# Adenine DNA glycosylase (mutY), Bacillus subtilis

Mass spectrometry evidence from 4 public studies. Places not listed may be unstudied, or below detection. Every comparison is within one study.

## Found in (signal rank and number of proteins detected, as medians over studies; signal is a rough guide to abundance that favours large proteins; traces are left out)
cultured cells; no. 1200 of 1900 (2 studies, 1100 to 1300)
pellicle biofilm; no. 1400 of 2500 (1 study)

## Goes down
3% ethanol (60 min) vs untreated, in Bacillus subtilis PY79 wild-type cells: 2.4x (n=3)
3% ethanol (60 min) vs untreated, in stressosome deletion strain, in Bacillus subtilis PY79 cells with clean deletion of rsbRA-rsbS and all other stressosome components: 2.2x (n=3)
3% ethanol (60 min) vs untreated, in rsbRA/rsbS stop-codon strain, in Bacillus subtilis PY79 cells with stop codons in rsbRA and rsbS and deletion of other stressosome components: 2.4x (n=3)